**Human PaTu-8988T pancreatic cancer cells: 5 µM brequinar versus DMSO for 24 hours (rows 1–181 of 1811)**

PaTu-8988T pancreatic ductal adenocarcinoma cells were treated with 5 µM brequinar or DMSO vehicle for 24 hours. Brequinar inhibits dihydroorotate dehydrogenase (DHODH), which catalyses the fourth step of de novo pyrimidine synthesis on the inner mitochondrial membrane. The resulting pyrimidine starvation restrains RNA synthesis, including the rRNA that ribosome assembly depends on.

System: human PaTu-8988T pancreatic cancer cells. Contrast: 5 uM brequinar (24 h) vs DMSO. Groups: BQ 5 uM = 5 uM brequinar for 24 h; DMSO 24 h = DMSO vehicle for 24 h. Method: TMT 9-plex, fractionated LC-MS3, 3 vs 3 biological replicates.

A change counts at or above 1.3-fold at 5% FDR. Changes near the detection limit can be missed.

Of 7079 proteins compared, 916 were higher and 895 lower in “BQ 5 uM” than in “DMSO 24 h”.

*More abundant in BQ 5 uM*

| Gene | Description | Factor | Consistent replicates |
| --- | --- | --- | --- |
| GLUL | Glutamine synthetase | 6.1-fold | 3/3 |
| MXD3 | Max dimerization protein 3 | 5.1-fold | 3/3 |
| TNFRSF10D | Tumor necrosis factor receptor superfamily member 10D | 3.5-fold | 3/3 |
| TST | Thiosulfate sulfurtransferase | 3.4-fold | 3/3 |
| TREX1 | Three-prime repair exonuclease 1 | 3.3-fold | 3/3 |
| NEU1 | Sialidase-1 | 3.3-fold | 3/3 |
| DNAJB9 | DnaJ homolog subfamily B member 9 | 3-fold | 3/3 |
| CBX4 | E3 SUMO-protein ligase CBX4 | 3-fold | 3/3 |
| SDC4 | Syndecan-4 | 2.8-fold | 3/3 |
| MYORG | Myogenesis-regulating glycosidase | 2.7-fold | 3/3 |
| BNIP3L | BCL2/adenovirus E1B 19 kDa protein-interacting protein 3-like | 2.7-fold | 3/3 |
| MICB | MHC class I polypeptide-related sequence B | 2.7-fold | 3/3 |
| AMACR | Alpha-methylacyl-CoA racemase | 2.7-fold | 3/3 |
| SPIN2B | Spindlin-2B | 2.6-fold | 3/3 |
| CCNE1 | G1/S-specific cyclin-E1 | 2.6-fold | 3/3 |
| MAP1LC3A | Microtubule-associated protein 1 light chain 3 alpha | 2.6-fold | 3/3 |
| GBA2 | Non-lysosomal glucosylceramidase | 2.6-fold | 3/3 |
| TUBA4A | Tubulin alpha-4A chain | 2.5-fold | 3/3 |
| MARCKSL1 | MARCKS-related protein | 2.5-fold | 3/3 |
| TOR2A | Torsin-2A | 2.5-fold | 3/3 |
| RHBDF1 | Inactive rhomboid protein 1 | 2.5-fold | 3/3 |
| PHYH | Phytanoyl-CoA dioxygenase, peroxisomal | 2.4-fold | 3/3 |
| MAFK | Transcription factor MafK | 2.4-fold | 3/3 |
| CCNE2 | G1/S-specific cyclin-E2 | 2.4-fold | 3/3 |
| FBXL6 | F-box/LRR-repeat protein 6 | 2.4-fold | 3/3 |
| SLC5A3 | Sodium/myo-inositol cotransporter | 2.4-fold | 3/3 |
| DHRS1 | Dehydrogenase/reductase SDR family member 1 | 2.4-fold | 3/3 |
| ARG2 | Arginase-2, mitochondrial | 2.4-fold | 3/3 |
| RETSAT | All-trans-retinol 13,14-reductase | 2.3-fold | 3/3 |
| QPCTL | Glutaminyl-peptide cyclotransferase-like protein | 2.3-fold | 3/3 |
| NEK2 | Serine/threonine-protein kinase Nek2 | 2.3-fold | 3/3 |
| CEBPA | CCAAT/enhancer-binding protein alpha | 2.3-fold | 3/3 |
| KLHL15 | Kelch-like protein 15 | 2.2-fold | 3/3 |
| AMOTL2 | Angiomotin-like protein 2 | 2.2-fold | 3/3 |
| DGAT1 | Diacylglycerol O-acyltransferase 1 | 2.2-fold | 3/3 |
| HMGN1 | Non-histone chromosomal protein HMG-14 | 2.2-fold | 3/3 |
| CNEP1R1 | Nuclear envelope phosphatase-regulatory subunit 1 | 2.2-fold | 3/3 |
| CCND3 | G1/S-specific cyclin-D3 | 2.2-fold | 3/3 |
| PIMREG | Protein PIMREG | 2.2-fold | 3/3 |
| EPHX2 | Bifunctional epoxide hydrolase 2 | 2.2-fold | 3/3 |
| CD81 | CD81 antigen | 2.1-fold | 3/3 |
| CEP68 | Centrosomal protein of 68 kDa | 2.1-fold | 3/3 |
| PLEKHO2 | Pleckstrin homology domain-containing family O member 2 | 2.1-fold | 3/3 |
| CAPN5 | Calpain-5 | 2.1-fold | 3/3 |
| PLCD1 | 1-phosphatidylinositol 4,5-bisphosphate phosphodiesterase delta-1 | 2.1-fold | 3/3 |
| ZNF460 | Zinc finger protein 460 | 2.1-fold | 3/3 |
| PAIP2 | Polyadenylate-binding protein-interacting protein 2 | 2.1-fold | 3/3 |
| TCEAL3 | Transcription elongation factor A protein-like 3 | 2.1-fold | 3/3 |
| NT5DC2 | 5'-nucleotidase domain-containing protein 2 | 2.1-fold | 3/3 |
| LSR | Lipolysis-stimulated lipoprotein receptor | 2.1-fold | 3/3 |
| FAM111B | Serine protease FAM111B | 2-fold | 3/3 |
| DPP7 | Dipeptidyl peptidase 2 | 2-fold | 3/3 |
| TK1 | Thymidine kinase, cytosolic | 2-fold | 3/3 |
| GMNN | Geminin | 2-fold | 3/3 |
| CDCA5 | Sororin | 2-fold | 3/3 |
| NXF1 | Nuclear RNA export factor 1 | 2-fold | 3/3 |
| IRS2 | Insulin receptor substrate 2 | 2-fold | 3/3 |
| LDHD | Probable D-lactate dehydrogenase, mitochondrial | 2-fold | 3/3 |
| UNG | Uracil-DNA glycosylase | 2-fold | 3/3 |
| ACAD8 | Isobutyryl-CoA dehydrogenase, mitochondrial | 2-fold | 3/3 |
| BCAM | Basal cell adhesion molecule | 2-fold | 3/3 |
| TSPYL2 | Testis-specific Y-encoded-like protein 2 | 1.9-fold | 3/3 |
| CRAT | Carnitine O-acetyltransferase | 1.9-fold | 3/3 |
| CTSV | Cathepsin L2 | 1.9-fold | 3/3 |
| BCL7C | B-cell CLL/lymphoma 7 protein family member C | 1.9-fold | 3/3 |
| FUCA1 | Tissue alpha-L-fucosidase | 1.9-fold | 3/3 |
| TUFT1 | Tuftelin | 1.9-fold | 3/3 |
| ABCA2 | ATP-binding cassette sub-family A member 2 | 1.9-fold | 3/3 |
| ZNF428 | Zinc finger protein 428 | 1.9-fold | 3/3 |
| P4HTM | Transmembrane prolyl 4-hydroxylase | 1.9-fold | 3/3 |
| ABCD1 | ATP-binding cassette sub-family D member 1 | 1.9-fold | 3/3 |
| SMTN | Smoothelin | 1.9-fold | 3/3 |
| CRELD2 | Protein disulfide isomerase CRELD2 | 1.9-fold | 3/3 |
| JUNB | Transcription factor JunB | 1.9-fold | 3/3 |
| CCNT1 | Cyclin-T1 | 1.9-fold | 3/3 |
| FDXR | NADPH:adrenodoxin oxidoreductase, mitochondrial | 1.9-fold | 3/3 |
| DCXR | L-xylulose reductase | 1.9-fold | 3/3 |
| PTMA | Prothymosin alpha | 1.9-fold | 3/3 |
| PEG10 | Retrotransposon-derived protein PEG10 | 1.9-fold | 3/3 |
| IDH2 | Isocitrate dehydrogenase [NADP], mitochondrial | 1.9-fold | 3/3 |
| CLK4 | Dual specificity protein kinase CLK4 | 1.9-fold | 3/3 |
| PTPMT1 | Phosphatidylglycerophosphatase and protein-tyrosine phosphatase 1 | 1.9-fold | 3/3 |
| PRDM2 | PR domain zinc finger protein 2 | 1.9-fold | 3/3 |
| ADIPOR1 | Adiponectin receptor protein 1 | 1.9-fold | 3/3 |
| MSANTD3 | Myb/SANT-like DNA-binding domain-containing protein 3 | 1.8-fold | 3/3 |
| NUDT8 | Mitochondrial coenzyme A diphosphatase NUDT8 | 1.8-fold | 3/3 |
| NOCT | Nocturnin | 1.8-fold | 3/3 |
| SLC41A1 | Solute carrier family 41 member 1 | 1.8-fold | 3/3 |
| HYAL2 | Hyaluronidase-2 | 1.8-fold | 3/3 |
| RCN1 | Reticulocalbin-1 | 1.8-fold | 3/3 |

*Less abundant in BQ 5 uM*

| Gene name | Description | Factor | Consistent replicates |
| --- | --- | --- | --- |
| UTP11 | Probable U3 small nucleolar RNA-associated protein 11 | 7.7-fold | 3/3 |
| UTP18 | U3 small nucleolar RNA-associated protein 18 homolog | 5.8-fold | 3/3 |
| ZCCHC9 | Zinc finger CCHC domain-containing protein 9 | 5.3-fold | 3/3 |
| NSA2 | Ribosome biogenesis protein NSA2 homolog | 5.1-fold | 3/3 |
| RRP36 | Ribosomal RNA processing protein 36 homolog | 5-fold | 3/3 |
| UTP6 | U3 small nucleolar RNA-associated protein 6 homolog | 4.7-fold | 3/3 |
| RSL1D1 | Ribosomal L1 domain-containing protein 1 | 4.6-fold | 3/3 |
| FCF1 | rRNA-processing protein FCF1 homolog | 4.5-fold | 3/3 |
| SLX9 | Ribosome biogenesis protein SLX9 homolog | 4.5-fold | 3/3 |
| UTP14A | U3 small nucleolar RNA-associated protein 14 homolog A | 4.3-fold | 3/3 |
| WNT5B | Protein Wnt-5b | 4.2-fold | 3/3 |
| NOP53 | Ribosome biogenesis protein NOP53 | 4-fold | 3/3 |
| DDX56 | Probable ATP-dependent RNA helicase DDX56 | 3.9-fold | 3/3 |
| WDR46 | WD repeat-containing protein 46 | 3.9-fold | 3/3 |
| RPF1 | Ribosome production factor 1 | 3.7-fold | 3/3 |
| PDCD11 | Protein RRP5 homolog | 3.6-fold | 3/3 |
| MMADHC | Cobalamin trafficking protein CblD | 3.5-fold | 3/3 |
| SURF6 | Surfeit locus protein 6 | 3.5-fold | 3/3 |
| DCAF13 | DDB1- and CUL4-associated factor 13 | 3.5-fold | 3/3 |
| RBM28 | RNA-binding protein 28 | 3.4-fold | 3/3 |
| FNIP1 | Folliculin-interacting protein 1 | 3.3-fold | 3/3 |
| TRIM44 | Tripartite motif-containing protein 44 | 3.2-fold | 3/3 |
| DDX52 | Probable ATP-dependent RNA helicase DDX52 | 3.2-fold | 3/3 |
| SLC38A2 | Sodium-coupled neutral amino acid symporter 2 | 3.2-fold | 3/3 |
| NIFK | MKI67 FHA domain-interacting nucleolar phosphoprotein | 3.1-fold | 3/3 |
| DDX49 | Probable ATP-dependent RNA helicase DDX49 | 3.1-fold | 3/3 |
| RPL7L1 | Ribosomal protein uL30-like | 3.1-fold | 3/3 |
| ZFAND3 | AN1-type zinc finger protein 3 | 3-fold | 3/3 |
| N4BP2L2 | NEDD4-binding protein 2-like 2 | 3-fold | 3/3 |
| DNA2 | DNA replication ATP-dependent helicase/nuclease DNA2 | 2.9-fold | 3/3 |
| PNO1 | RNA-binding protein PNO1 | 2.9-fold | 3/3 |
| CCDC137 | Coiled-coil domain-containing protein 137 | 2.9-fold | 3/3 |
| MCL1 | Induced myeloid leukemia cell differentiation protein Mcl-1 | 2.9-fold | 3/3 |
| CCDC59 | Thyroid transcription factor 1-associated protein 26 | 2.9-fold | 3/3 |
| PRELID3B | PRELI domain containing protein 3B | 2.9-fold | 3/3 |
| BYSL | Bystin | 2.9-fold | 3/3 |
| KCTD20 | BTB/POZ domain-containing protein KCTD20 | 2.8-fold | 3/3 |
| CYP24A1 | 1,25-dihydroxyvitamin D(3) 24-hydroxylase, mitochondrial | 2.8-fold | 3/3 |
| CDT1 | DNA replication factor Cdt1 | 2.7-fold | 3/3 |
| ARHGAP11A | Rho GTPase-activating protein 11A | 2.7-fold | 3/3 |
| IREB2 | Iron-responsive element-binding protein 2 | 2.7-fold | 3/3 |
| ETS1 | Protein C-ets-1 | 2.7-fold | 3/3 |
| MECOM | Histone-lysine N-methyltransferase MECOM | 2.7-fold | 3/3 |
| UTP20 | Small subunit processome component 20 homolog | 2.7-fold | 3/3 |
| DNTTIP2 | Deoxynucleotidyltransferase terminal-interacting protein 2 | 2.7-fold | 3/3 |
| SCLT1 | Sodium channel and clathrin linker 1 | 2.6-fold | 3/3 |
| LTV1 | Protein LTV1 homolog | 2.6-fold | 3/3 |
| CCN1 | CCN family member 1 | 2.5-fold | 3/3 |
| IFRD1 | Interferon-related developmental regulator 1 | 2.5-fold | 3/3 |
| HYLS1 | Centriolar and ciliogenesis-associated protein HYLS1 | 2.5-fold | 3/3 |
| ZSWIM6 | Zinc finger SWIM domain-containing protein 6 | 2.5-fold | 3/3 |
| REXO4 | RNA exonuclease 4 | 2.5-fold | 3/3 |
| FAM193A | Protein FAM193A | 2.5-fold | 3/3 |
| SQSTM1 | Sequestosome-1 | 2.5-fold | 3/3 |
| OFD1 | Centriole and centriolar satellite protein OFD1 | 2.5-fold | 3/3 |
| CENPE | Centromere-associated protein E | 2.4-fold | 3/3 |
| ASF1A | Histone chaperone ASF1A | 2.4-fold | 3/3 |
| ISG20L2 | Interferon-stimulated 20 kDa exonuclease-like 2 | 2.4-fold | 3/3 |
| TGFBR3 | Transforming growth factor beta receptor type 3 | 2.4-fold | 3/3 |
| NABP1 | SOSS complex subunit B2 | 2.4-fold | 3/3 |
| CEP72 | Centrosomal protein of 72 kDa | 2.4-fold | 3/3 |
| RBM23 | Probable RNA-binding protein 23 | 2.4-fold | 3/3 |
| DDX27 | Probable ATP-dependent RNA helicase DDX27 | 2.4-fold | 3/3 |
| RIOK2 | Serine/threonine-protein kinase RIO2 | 2.4-fold | 3/3 |
| ABT1 | Activator of basal transcription 1 | 2.4-fold | 3/3 |
| LATS2 | Serine/threonine-protein kinase LATS2 | 2.4-fold | 3/3 |
| CSPP1 | Centrosome and spindle pole-associated protein 1 | 2.4-fold | 3/3 |
| RFWD3 | E3 ubiquitin-protein ligase RFWD3 | 2.3-fold | 3/3 |
| ECD | Protein ecdysoneless homolog | 2.3-fold | 3/3 |
| SINHCAF | SIN3-HDAC complex-associated factor | 2.3-fold | 3/3 |
| POC1A | POC1 centriolar protein homolog A | 2.3-fold | 3/3 |
| BTRC | F-box/WD repeat-containing protein 1A | 2.3-fold | 3/3 |
| CHKA | Choline kinase alpha | 2.3-fold | 3/3 |
| RBM34 | RNA-binding protein 34 | 2.3-fold | 3/3 |
| TIMM17A | Mitochondrial import inner membrane translocase subunit Tim17-A | 2.3-fold | 3/3 |
| MELK | Maternal embryonic leucine zipper kinase | 2.2-fold | 3/3 |
| FBXO9 | F-box only protein 9 | 2.2-fold | 3/3 |
| ALG3 | Dol-P-Man:Man(5)GlcNAc(2)-PP-Dol alpha-1,3-mannosyltransferase | 2.2-fold | 3/3 |
| NOL6 | Nucleolar protein 6 | 2.2-fold | 3/3 |
| TGFBR2 | TGF-beta receptor type-2 | 2.2-fold | 3/3 |
| GNL3 | Guanine nucleotide-binding protein-like 3 | 2.2-fold | 3/3 |
| BUB1B | Mitotic checkpoint serine/threonine-protein kinase BUB1 beta | 2.2-fold | 3/3 |
| IRF2 | Interferon regulatory factor 2 | 2.2-fold | 3/3 |
| SAPCD2 | Suppressor APC domain-containing protein 2 | 2.2-fold | 3/3 |
| ATAD2 | ATPase family AAA domain-containing protein 2 | 2.2-fold | 3/3 |
| DLC1 | Rho GTPase-activating protein 7 | 2.2-fold | 3/3 |
| EXT1 | Exostosin-1 | 2.2-fold | 3/3 |
| MT1E | Metallothionein-1E | 2.2-fold | 3/3 |
| BMS1 | Ribosome biogenesis protein BMS1 homolog | 2.1-fold | 3/3 |
| DERPC | Decreased expression in renal and prostate cancer protein | 2.1-fold | 3/3 |
| DNAJB6 | DnaJ homolog subfamily B member 6 | 2.1-fold | 3/3 |

The strongest decreases fall on nucleolar small-subunit processome and ribosome biogenesis factors (UTP11, UTP18, UTP6, NSA2, RRP36, RSL1D1, FCF1, WDR46), several of them down four- to eightfold. Among the increases are glutamine synthetase (GLUL), the MYC antagonist MXD3, both E-type cyclins, and the autophagy-related proteins MAP1LC3A and BNIP3L. With this many proteins shifting, part of the response probably reflects slowed growth and cell-cycle arrest rather than direct effects of the drug.